**Protein MODIFIER OF SNC1 11 (MOS11) in Arabidopsis thaliana [Q9LZ08]**

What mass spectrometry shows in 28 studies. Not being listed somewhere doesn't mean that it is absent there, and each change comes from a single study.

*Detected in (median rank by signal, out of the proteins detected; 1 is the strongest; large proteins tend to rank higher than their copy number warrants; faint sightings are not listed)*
- mature pollen; no. 710 of 3700 (1 study)
- seedling; no. 1500 of 5000 (9 studies, middle half 1400 to 2800)
- cultured cells; no. 1300 of 3500 (3 studies, 1200 to 2300)
- leaf; no. 1600 of 3200 (5 studies, 1000 to 2700)
- root; no. 2400 of 6200 (2 studies, 1600 to 3200)
- cell suspension culture; no. 2300 of 4800 (1 study)
- shoot; no. 2500 of 5200 (2 studies, 1900 to 3000)
- whole plant; no. 2600 of 4800 (4 studies, 1100 to 2800)
- seed; no. 4700 of 7800 (1 study)

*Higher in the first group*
- imbibed (48 h) vs after-ripened seeds, monosomal fraction — seeds of Arabidopsis thaliana accession Cvi-0 — 2.4× (n=3)
- Cvi-0 vs Col-0, imbibed seeds, monosomal fraction — seeds of Arabidopsis thaliana accession Cvi-0 vs seeds of Arabidopsis thaliana accession Col-0 — 1.9× (n=3)
- Cvi-0 vs Col-0, imbibed seeds, polysomal fraction — seeds of Arabidopsis thaliana accession Cvi-0 vs seeds of Arabidopsis thaliana accession Col-0 — 2.5× (n=3)

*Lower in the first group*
- phosphate vs phosphate-starved — Arabidopsis thaliana suspension cell cultures — 1.8× (n=4)
- phosphite vs phosphate-starved — Arabidopsis thaliana suspension cell cultures — 2.1× (n=4)
- imbibed (48 h) vs freshly harvested seeds, polysomal fraction — seeds of Arabidopsis thaliana accession Col-0 — 7.4× (n=3)
- carbon starvation vs control with carbon, in atg5 knockout — Arabidopsis thaliana plants — 1.9× (n=4)
- carbon starvation vs control with carbon, in atg7 knockout — Arabidopsis thaliana plants — 5.2× (n=4)
- carbon starvation vs control with carbon, in atg8 nine-gene mutant — Arabidopsis thaliana plants — 7.1× (n=4)

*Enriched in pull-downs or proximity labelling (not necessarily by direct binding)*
- ACINUS-TurboID vs TurboID-YFP control — streptavidin pull-downs from 10-day-old Arabidopsis thaliana seedlings — 12× (n=3)
- ACINUSΔRSB-TurboID vs TurboID-YFP control — streptavidin pull-downs from 10-day-old Arabidopsis thaliana seedlings — 16× (n=3)
- PININ-TurboID vs TurboID-YFP control — streptavidin pull-downs from 10-day-old Arabidopsis thaliana seedlings — 120× (n=3)
- SR45-TurboID vs TurboID-YFP control — streptavidin pull-downs from 10-day-old Arabidopsis thaliana seedlings — 8.5× (n=3)
- ACINUS ΔRSB-TurboID pull-down vs YFP-TurboID control — streptavidin pull-downs from biotin-treated Arabidopsis thaliana seedlings expressing TurboID fusions — 6.2× (n=3)
- RSB-TurboID pull-down vs YFP-TurboID control — streptavidin pull-downs from biotin-treated Arabidopsis thaliana seedlings expressing TurboID fusions — 2.5× (n=3)